PF3D7_1130400 (26S protease regulatory subunit 6A, putative) in Plasmodium falciparum [Q8II60]

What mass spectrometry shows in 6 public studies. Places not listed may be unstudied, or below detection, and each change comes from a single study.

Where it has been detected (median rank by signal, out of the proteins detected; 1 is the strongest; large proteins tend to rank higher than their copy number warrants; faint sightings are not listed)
cultured cells (Plasmodium falciparum with Homo sapiens); no. 180 of 2500 (1 study)
cultured cells; no. 240 of 3800 (2 studies, 180 to 300)
asexual blood stage (Plasmodium falciparum with Homo sapiens); no. 400 of 5900 (1 study)
gametocytes; no. 380 of 4300 (1 study)
stage V gametocytes; no. 390 of 2300 (1 study)

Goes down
GID2 knockout vs wild type, in Plasmodium falciparum parasites in cultured human red blood cells, whole cell lysate: 1.7-fold (n=5)

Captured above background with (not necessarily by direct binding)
PfSAMS-GFP-BirA pull-down vs wild-type NF54 control pull-down, in streptavidin pull-downs from schizont-stage Plasmodium falciparum NF54 parasites cultured in human erythrocytes: 2.9-fold (n=3)